**UQCRC1 – Cytochrome b-c1 complex subunit 1, mitochondrial in Macaca mulatta**

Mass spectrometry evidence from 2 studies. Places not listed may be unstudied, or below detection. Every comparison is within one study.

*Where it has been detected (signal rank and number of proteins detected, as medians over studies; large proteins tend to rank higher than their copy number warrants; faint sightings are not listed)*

* heart | no. 29 of 3300 (1 study)
* superior temporal gyrus | no. 82 of 6000 (1 study)
* supramarginal gyrus | no. 90 of 6200 (1 study)
* kidney | no. 99 of 5900 (1 study)
* adrenal gland | no. 110 of 7100 (1 study)
* hypothalamus | no. 110 of 6100 (1 study)
* frontal pole | no. 110 of 6000 (1 study)
* thymus | no. 120 of 6800 (1 study)
* hippocampus | no. 130 of 5800 (1 study)
* duodenum | no. 160 of 5900 (1 study)
* ileocecum | no. 170 of 5300 (1 study)
* pancreas | no. 170 of 5300 (1 study)
* cecum | no. 190 of 6500 (1 study)
* stomach | no. 210 of 6600 (1 study)
* skeletal muscle | no. 120 of 2000 (1 study)
* liver | no. 190 of 4900 (1 study)
* facial skin | no. 180 of 3400 (1 study)
* primary visual cortex | no. 110 of 1200 (1 study)
* dorsolateral prefrontal cortex | no. 120 of 1100 (1 study)
* pituitary gland | no. 310 of 7200 (1 study)
* spleen | no. 300 of 6400 (1 study)
* thyroid gland | no. 280 of 5000 (1 study)
* fallopian tube | no. 380 of 6400 (1 study)
* skin of back | no. 350 of 5300 (1 study)
* entorhinal cortex | no. 180 of 1300 (1 study)
* lung | no. 420 of 6200 (1 study)
* femoral artery | no. 330 of 3500 (1 study)
* aortic arch | no. 400 of 4800 (1 study)
* uterus | no. 450 of 4800 (1 study)
* carotid artery | no. 440 of 4500 (1 study)
* ovary | no. 510 of 4400 (1 study)
* femoral vein | no. 540 of 3300 (1 study)